## Os12g0150100 protein (Os12g0150100), Oryza sativa [A3CEZ4]

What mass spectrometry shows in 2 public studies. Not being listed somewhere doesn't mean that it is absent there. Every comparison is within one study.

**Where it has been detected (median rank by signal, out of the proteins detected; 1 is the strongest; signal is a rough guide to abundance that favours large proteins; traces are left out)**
- cultured cells; rank 140 of 1900 (1 study)
- seed; rank 520 of 6000 (1 study)

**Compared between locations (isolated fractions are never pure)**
- seed vs leaf, in Oryza sativa: 5.9x higher (n=3)